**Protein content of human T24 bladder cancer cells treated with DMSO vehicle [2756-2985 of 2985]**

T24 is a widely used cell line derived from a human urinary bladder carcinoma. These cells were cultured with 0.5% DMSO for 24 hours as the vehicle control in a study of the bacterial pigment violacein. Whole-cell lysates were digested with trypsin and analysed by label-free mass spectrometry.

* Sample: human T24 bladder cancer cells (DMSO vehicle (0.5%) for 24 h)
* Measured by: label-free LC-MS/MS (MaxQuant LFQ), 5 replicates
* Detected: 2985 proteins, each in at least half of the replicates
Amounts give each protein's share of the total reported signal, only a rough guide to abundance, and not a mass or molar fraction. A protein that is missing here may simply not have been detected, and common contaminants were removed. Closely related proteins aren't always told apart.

* LTN1 E3 ubiquitin-protein ligase listerin [8.6 ppm, found in 4 of 5]
* ZNF148 Zinc finger protein 148 [8.5 ppm, found in 4 of 5]
* EFL1 Elongation factor-like GTPase 1 [8.5 ppm]
* NRF1 Nuclear respiratory factor 1 [8.5 ppm, found in 4 of 5]
* DMAP1 DNA methyltransferase 1-associated protein 1 [8.5 ppm]
* CPA4 Carboxypeptidase A4 [8.5 ppm]
* TTI1 TELO2-interacting protein 1 homolog [8.5 ppm, found in 4 of 5]
* FADD FAS-associated death domain protein [8.5 ppm]
* PLCB4 1-phosphatidylinositol 4,5-bisphosphate phosphodiesterase beta-4 [8.4 ppm, found in 4 of 5]
* RASA3 Ras GTPase-activating protein 3 [8.4 ppm, found in 3 of 5]
* PRPSAP2 Phosphoribosyl pyrophosphate synthase-associated protein 2 [8.3 ppm]
* SDAD1 Protein SDA1 homolog [8.3 ppm, found in 4 of 5]
* PRKAR1B cAMP-dependent protein kinase type I-beta regulatory subunit [8.3 ppm, found in 4 of 5]
* MMP14 Matrix metalloproteinase-14 [8.3 ppm]
* CYP20A1 Cytochrome P450 20A1 [8.3 ppm]
* NEMF Ribosome quality control complex subunit NEMF [8.2 ppm]
* FADS1 Acyl-CoA (8-3)-desaturase [8.2 ppm]
* PAPSS2 Bifunctional 3'-phosphoadenosine 5'-phosphosulfate synthase 2 [8.2 ppm, found in 4 of 5]
* RRAGC/RRAGD Ras-related GTP-binding protein C [8.2 ppm]
* CHMP6 Charged multivesicular body protein 6 [8.2 ppm]
* ZNF687 Zinc finger protein 687 [8.1 ppm]
* GPC1 Glypican-1 [8.1 ppm, found in 3 of 5]
* DBI Acyl-CoA-binding protein [8.1 ppm, found in 4 of 5]
* NIF3L1 NIF3-like protein 1 [8.1 ppm, found in 4 of 5]
* SUZ12 Polycomb protein SUZ12 [8.1 ppm]
* SVIL Supervillin [8 ppm, found in 4 of 5]
* SRSF5 Serine/arginine-rich splicing factor 5 [8 ppm, found in 4 of 5]
* KIF15 Kinesin-like protein KIF15 [8 ppm, found in 4 of 5]
* KIF20A Kinesin-like protein KIF20A [8 ppm]
* GOLM1 Golgi membrane protein 1 [8 ppm]
* IFIT5 Interferon-induced protein with tetratricopeptide repeats 5 [8 ppm, found in 4 of 5]
* LIMCH1 LIM and calponin homology domains-containing protein 1 [8 ppm, found in 4 of 5]
* GOLGA1 Golgin subfamily A member 1 [7.9 ppm, found in 3 of 5]
* CHEK1 Serine/threonine-protein kinase Chk1 [7.9 ppm]
* ESF1 ESF1 homolog [7.9 ppm]
* NELFA Negative elongation factor A [7.9 ppm, found in 3 of 5]
* TBC1D4 TBC1 domain family member 4 [7.9 ppm]
* UPF2 Regulator of nonsense transcripts 2 [7.9 ppm, found in 4 of 5]
* HSDL1 Inactive hydroxysteroid dehydrogenase-like protein 1 [7.9 ppm]
* FAF1 FAS-associated factor 1 [7.9 ppm]
* TSPYL1 Testis-specific Y-encoded-like protein 1 [7.9 ppm, found in 4 of 5]
* GLMN Glomulin [7.8 ppm]
* MTPAP Poly(A) RNA polymerase, mitochondrial [7.8 ppm]
* BUD23 18S rRNA (guanine-N(7))-methyltransferase [7.8 ppm, found in 4 of 5]
* NDUFA7 NADH dehydrogenase [ubiquinone] 1 alpha subcomplex subunit 7 [7.7 ppm, found in 4 of 5]
* DLGAP5 Disks large-associated protein 5 [7.7 ppm]
* PTX3 Pentraxin-related protein PTX3 [7.7 ppm]
* SH3BP1/BARGIN SH3 domain-binding protein 1 [7.7 ppm, found in 4 of 5]
* PPAN Suppressor of SWI4 1 homolog [7.6 ppm]
* ABCB7 Iron-sulfur clusters transporter ABCB7, mitochondrial [7.6 ppm, found in 4 of 5]
* PPHLN1 Periphilin-1 [7.5 ppm]
* MACROD1 ADP-ribose glycohydrolase MACROD1 [7.5 ppm, found in 4 of 5]
* P3H2 Prolyl 3-hydroxylase 2 [7.5 ppm, found in 4 of 5]
* UPF3B Regulator of nonsense transcripts 3B [7.5 ppm]
* THUMPD1 THUMP domain-containing protein 1 [7.5 ppm]
* MBD3 Methyl-CpG-binding domain protein 3 [7.5 ppm]
* KDELR2 ER lumen protein-retaining receptor 2 [7.4 ppm, found in 3 of 5]
* XRN1 5'-3' exoribonuclease 1 [7.4 ppm, found in 4 of 5]
* ARMCX3 Armadillo repeat-containing X-linked protein 3 [7.4 ppm]
* CLASP2 CLIP-associating protein 2 [7.4 ppm]
* GPATCH4 G patch domain-containing protein 4 [7.3 ppm, found in 4 of 5]
* USP8 Ubiquitin carboxyl-terminal hydrolase 8 [7.3 ppm]
* SARS2 Serine--tRNA ligase, mitochondrial [7.3 ppm, found in 4 of 5]
* PCYOX1L Prenylcysteine oxidase 1-like [7.2 ppm, found in 3 of 5]
* ZNF512 Zinc finger protein 512 [7.2 ppm, found in 4 of 5]
* BNIP2/ATCAY BCL2/adenovirus E1B 19 kDa protein-interacting protein 2 [7.2 ppm]
* PSAP Prosaposin [7.1 ppm]
* CDH13 Cadherin-13 [7.1 ppm]
* PCCB Propionyl-CoA carboxylase beta chain, mitochondrial [7.1 ppm]
* PIK3C2A Phosphatidylinositol 4-phosphate 3-kinase C2 domain-containing subunit alpha [7.1 ppm, found in 4 of 5]
* PPCS Phosphopantothenate--cysteine ligase [7.1 ppm]
* LDLR Low-density lipoprotein receptor [7.1 ppm, found in 4 of 5]
* GOLM2 Protein GOLM2 [7.1 ppm]
* SLFN5 Schlafen family member 5 [7 ppm, found in 4 of 5]
* PRKCD Protein kinase C delta type [7 ppm]
* NMT2 Glycylpeptide N-tetradecanoyltransferase 2 [7 ppm, found in 3 of 5]
* TNS3 Tensin-3 [6.9 ppm]
* G3BP2 Ras GTPase-activating protein-binding protein 2 [6.9 ppm, found in 4 of 5]
* TMEM65 Transmembrane protein 65 [6.9 ppm, found in 4 of 5]
* COMMD2 COMM domain-containing protein 2 [6.8 ppm]
* UQCC1 Ubiquinol-cytochrome c reductase complex assembly factor 1 [6.8 ppm, found in 3 of 5]
* AMFR E3 ubiquitin-protein ligase AMFR [6.8 ppm]
* LANCL2 LanC-like protein 2 [6.8 ppm, found in 4 of 5]
* SRP19 Signal recognition particle 19 kDa protein [6.7 ppm]
* INTS7 Integrator complex subunit 7 [6.7 ppm]
* PKN2 Serine/threonine-protein kinase N2 [6.7 ppm, found in 3 of 5]
* RXRB Retinoic acid receptor RXR-beta [6.7 ppm, found in 4 of 5]
* SNX17 Sorting nexin-17 [6.6 ppm, found in 4 of 5]
* PLCG1 1-phosphatidylinositol 4,5-bisphosphate phosphodiesterase gamma-1 [6.6 ppm, found in 3 of 5]
* TMF1 TATA element modulatory factor [6.6 ppm, found in 3 of 5]
* PACSIN3 Protein kinase C and casein kinase substrate in neurons protein 3 [6.6 ppm, found in 4 of 5]
* NFATC2IP NFATC2-interacting protein [6.6 ppm, found in 4 of 5]
* ADD3 Gamma-adducin [6.5 ppm, found in 4 of 5]
* SMTN Smoothelin [6.5 ppm]
* WASHC4 WASH complex subunit 4 [6.5 ppm, found in 4 of 5]
* CARS2 Probable cysteine--tRNA ligase, mitochondrial [6.5 ppm, found in 4 of 5]
* LEMD2 LEM domain-containing protein 2 [6.4 ppm]
* BDH1 D-beta-hydroxybutyrate dehydrogenase, mitochondrial [6.4 ppm]
* SLC30A7 Zinc transporter 7 [6.4 ppm, found in 4 of 5]
* URB1 Nucleolar pre-ribosomal-associated protein 1 [6.4 ppm, found in 4 of 5]
* TRMT5 tRNA (guanine(37)-N(1))-methyltransferase [6.4 ppm]
* HCLS1 Hematopoietic lineage cell-specific protein [6.4 ppm]
* AMDHD2 N-acetylglucosamine-6-phosphate deacetylase [6.3 ppm]
* CDCA8 Borealin [6.3 ppm, found in 4 of 5]
* PPP2R5C Serine/threonine-protein phosphatase 2A 56 kDa regulatory subunit gamma isoform [6.3 ppm, found in 4 of 5]
* MRPS33 Small ribosomal subunit protein mS33 [6.3 ppm]
* TCAF1 TRPM8 channel-associated factor 1 [6.2 ppm, found in 3 of 5]
* SLC12A4 Solute carrier family 12 member 4 [6.2 ppm]
* SNAPIN SNARE-associated protein Snapin [6.2 ppm]
* LPCAT4 Lysophospholipid acyltransferase LPCAT4 [6.2 ppm, found in 4 of 5]
* PDK1 [Pyruvate dehydrogenase (acetyl-transferring)] kinase isozyme 1, mitochondrial [6.1 ppm, found in 4 of 5]
* RBM12B RNA-binding protein 12B [6.1 ppm]
* SLC35B2 Adenosine 3'-phospho 5'-phosphosulfate transporter 1 [6.1 ppm]
* TBC1D22A TBC1 domain family member 22A [6.1 ppm]
* COQ6 Ubiquinone biosynthesis monooxygenase COQ6, mitochondrial [6.1 ppm, found in 4 of 5]
* MTERF3 Transcription termination factor 3, mitochondrial [6 ppm]
* PISD Phosphatidylserine decarboxylase proenzyme, mitochondrial [6 ppm, found in 3 of 5]
* MAFF Transcription factor MafF [6 ppm, found in 4 of 5]
* GUK1 Guanylate kinase [6 ppm, found in 3 of 5]
* FAM83D Protein FAM83D [6 ppm]
* HLA-B HLA class I histocompatibility antigen, B alpha chain [5.9 ppm]
* AKAP17A A-kinase anchor protein 17A [5.9 ppm]
* BCAR1 Breast cancer anti-estrogen resistance protein 1 [5.8 ppm, found in 4 of 5]
* DNTTIP2 Deoxynucleotidyltransferase terminal-interacting protein 2 [5.8 ppm]
* USP47 Ubiquitin carboxyl-terminal hydrolase 47 [5.8 ppm, found in 4 of 5]
* TEX264 Testis-expressed protein 264 [5.8 ppm]
* MLH1 DNA mismatch repair protein Mlh1 [5.7 ppm]
* ATAD2B ATPase family AAA domain-containing protein 2B [5.7 ppm, found in 3 of 5]
* PTPN12 Tyrosine-protein phosphatase non-receptor type 12 [5.7 ppm, found in 4 of 5]
* DNAJC2 DnaJ homolog subfamily C member 2 [5.6 ppm, found in 4 of 5]
* PDK3 [Pyruvate dehydrogenase (acetyl-transferring)] kinase isozyme 3, mitochondrial [5.6 ppm]
* C17orf75 Protein Njmu-R1 [5.6 ppm]
* NDUFS8 NADH dehydrogenase [ubiquinone] iron-sulfur protein 8, mitochondrial [5.6 ppm]
* MFN1 Mitofusin-1 [5.6 ppm, found in 4 of 5]
* JUN Transcription factor Jun [5.6 ppm, found in 3 of 5]
* NCDN Neurochondrin [5.5 ppm, found in 4 of 5]
* TRIM21 E3 ubiquitin-protein ligase TRIM21 [5.5 ppm, found in 3 of 5]
* PRPF39 Pre-mRNA-processing factor 39 [5.5 ppm, found in 3 of 5]
* RTL8C/RTL8A/RTL8B Retrotransposon Gag-like protein 8C [5.5 ppm]
* SPG7 Mitochondrial inner membrane m-AAA protease component paraplegin [5.5 ppm, found in 4 of 5]
* MTFP1 Mitochondrial fission process protein 1 [5.4 ppm, found in 3 of 5]
* AP3S1 AP-3 complex subunit sigma-1 [5.4 ppm, found in 3 of 5]
* SKIC2 Superkiller complex protein 2 [5.4 ppm]
* PPP4R2 Serine/threonine-protein phosphatase 4 regulatory subunit 2 [5.4 ppm]
* ITM2B Integral membrane protein 2B [5.4 ppm]
* AP1S1 AP-1 complex subunit sigma-1A [5.4 ppm, found in 3 of 5]
* SPATS2 Spermatogenesis-associated serine-rich protein 2 [5.3 ppm]
* VPS51 Vacuolar protein sorting-associated protein 51 homolog [5.3 ppm, found in 3 of 5]
* CCDC93 Coiled-coil domain-containing protein 93 [5.3 ppm, found in 3 of 5]
* ACP2 Lysosomal acid phosphatase [5.3 ppm, found in 4 of 5]
* MAN2B1 Lysosomal alpha-mannosidase [5.2 ppm]
* LSM1 U6 snRNA-associated Sm-like protein LSm1 [5.2 ppm]
* SLC25A17 Peroxisomal membrane protein PMP34 [5.2 ppm, found in 3 of 5]
* SUGP2 SURP and G-patch domain-containing protein 2 [5.2 ppm]
* ARMC1 Armadillo repeat-containing protein 1 [5.1 ppm]
* SHOC2 Leucine-rich repeat protein SHOC-2 [5.1 ppm, found in 3 of 5]
* COA7 Cytochrome c oxidase assembly factor 7 [5.1 ppm]
* ARID2 AT-rich interactive domain-containing protein 2 [5 ppm]
* STK39 STE20/SPS1-related proline-alanine-rich protein kinase [5 ppm, found in 4 of 5]
* PKN1 Serine/threonine-protein kinase N1 [5 ppm]
* AFG2A ATPase family gene 2 protein homolog A [5 ppm, found in 4 of 5]
* EXOC3 Exocyst complex component 3 [5 ppm]
* FECH Ferrochelatase, mitochondrial [5 ppm, found in 3 of 5]
* GTF2H4 General transcription factor IIH subunit 4 [4.9 ppm, found in 4 of 5]
* CNOT7 CCR4-NOT transcription complex subunit 7 [4.9 ppm, found in 4 of 5]
* SERINC1 Serine incorporator 1 [4.9 ppm, found in 4 of 5]
* TAF9B/TAF9 Transcription initiation factor TFIID subunit 9B [4.9 ppm, found in 4 of 5]
* ZDHHC20 Palmitoyltransferase ZDHHC20 [4.9 ppm, found in 3 of 5]
* EXOC7 Exocyst complex component 7 [4.8 ppm, found in 4 of 5]
* ATP11C Phospholipid-transporting ATPase IG [4.8 ppm, found in 3 of 5]
* AFF4 AF4/FMR2 family member 4 [4.7 ppm, found in 4 of 5]
* SPAG5 Sperm-associated antigen 5 [4.7 ppm, found in 4 of 5]
* RIOK2 Serine/threonine-protein kinase RIO2 [4.7 ppm, found in 4 of 5]
* BRD1 Bromodomain-containing protein 1 [4.6 ppm]
* KEAP1 Kelch-like ECH-associated protein 1 [4.6 ppm]
* INTS6 Integrator complex subunit 6 [4.6 ppm]
* TRIO Triple functional domain protein [4.5 ppm]
* WIZ Protein Wiz [4.5 ppm]
* MFN2 Mitofusin-2 [4.5 ppm]
* MYO18A Unconventional myosin-XVIIIa [4.5 ppm]
* ERCC6L DNA excision repair protein ERCC-6-like [4.5 ppm]
* FTO Alpha-ketoglutarate-dependent dioxygenase FTO [4.4 ppm]
* MED23 Mediator of RNA polymerase II transcription subunit 23 [4.3 ppm]
* OSGEP tRNA N6-adenosine threonylcarbamoyltransferase [4.3 ppm, found in 4 of 5]
* ME1 NADP-dependent malic enzyme [4.3 ppm, found in 3 of 5]
* COMMD10 COMM domain-containing protein 10 [4.2 ppm]
* DYNC2H1 Cytoplasmic dynein 2 heavy chain 1 [4.2 ppm]
* VPS33B Vacuolar protein sorting-associated protein 33B [4.2 ppm, found in 4 of 5]
* TMLHE Trimethyllysine dioxygenase, mitochondrial [4.2 ppm, found in 3 of 5]
* NVL Nuclear valosin-containing protein-like [4.2 ppm, found in 4 of 5]
* FNDC3A Fibronectin type-III domain-containing protein 3A [4.1 ppm, found in 3 of 5]
* SERPINE1 Plasminogen activator inhibitor 1 [4.1 ppm, found in 4 of 5]
* USP24 Ubiquitin carboxyl-terminal hydrolase 24 [3.9 ppm, found in 3 of 5]
* AUP1 Lipid droplet-regulating VLDL assembly factor AUP1 [3.9 ppm, found in 3 of 5]
* TNFAIP2 Tumor necrosis factor alpha-induced protein 2 [3.9 ppm]
* RPS6KA5 Ribosomal protein S6 kinase alpha-5 [3.9 ppm]
* ZGPAT Zinc finger CCCH-type with G patch domain-containing protein [3.8 ppm, found in 4 of 5]
* RANBP10 Ran-binding protein 10 [3.8 ppm]
* CLIP1 CAP-Gly domain-containing linker protein 1 [3.8 ppm, found in 4 of 5]
* CHTF18 Chromosome transmission fidelity protein 18 homolog [3.7 ppm]
* FASTKD3 FAST kinase domain-containing protein 3, mitochondrial [3.6 ppm]
* UTP25 U3 small nucleolar RNA-associated protein 25 homolog [3.6 ppm]
* SLC12A9 Solute carrier family 12 member 9 [3.4 ppm, found in 3 of 5]
* ACSF3 Malonate--CoA ligase ACSF3, mitochondrial [3.4 ppm, found in 3 of 5]
* MTG2 Mitochondrial ribosome-associated GTPase 2 [3.3 ppm]
* PWP2 Periodic tryptophan protein 2 homolog [3.3 ppm, found in 3 of 5]
* FAHD2A/FAHD2B Oxaloacetate tautomerase FAHD2A, mitochondrial [3.2 ppm]
* CENPF Centromere protein F [3.1 ppm, found in 3 of 5]
* ACTR5 Actin-related protein 5 [3 ppm, found in 4 of 5]
* S100A8 Protein S100-A8 [3 ppm, found in 3 of 5]
* UNC13D Protein unc-13 homolog D [2.9 ppm, found in 3 of 5]
* SEC24B Protein transport protein Sec24B [2.9 ppm, found in 3 of 5]
* PKP3 Plakophilin-3 [2.8 ppm, found in 4 of 5]
* LRRN4 Leucine-rich repeat neuronal protein 4 [2.8 ppm, found in 4 of 5]
* TFIP11 Tuftelin-interacting protein 11 [2.7 ppm, found in 3 of 5]
* IKBKG NF-kappa-B essential modulator [2.6 ppm, found in 3 of 5]
* CMTR1 Cap-specific mRNA (nucleoside-2'-O-)-methyltransferase 1 [2.6 ppm, found in 3 of 5]
* COG1 Conserved oligomeric Golgi complex subunit 1 [2.6 ppm, found in 3 of 5]
* KIF16B Kinesin-like protein KIF16B [2.5 ppm, found in 3 of 5]
* UBXN7 UBX domain-containing protein 7 [2.5 ppm, found in 4 of 5]
* FTSJ1 tRNA (cytidine(32)/guanosine(34)-2'-O)-methyltransferase [2.4 ppm, found in 3 of 5]
* PCLAF PCNA-associated factor [2.3 ppm, found in 4 of 5]
* GRK2/GRK3 Beta-adrenergic receptor kinase 1 [2.3 ppm, found in 3 of 5]
* DPY19L1 Probable C-mannosyltransferase DPY19L1 [2.3 ppm, found in 3 of 5]
* ACADS Short-chain specific acyl-CoA dehydrogenase, mitochondrial [2.2 ppm, found in 3 of 5]
* FAM234A Protein FAM234A [2.2 ppm, found in 3 of 5]
* ATRN Attractin [2.2 ppm, found in 3 of 5]
* PRORP Mitochondrial ribonuclease P catalytic subunit [2.1 ppm, found in 3 of 5]
* IFIT2 Interferon-induced protein with tetratricopeptide repeats 2 [2 ppm, found in 3 of 5]
* IRAK1/NEK2 Interleukin-1 receptor-associated kinase 1 [1.3 ppm, found in 3 of 5]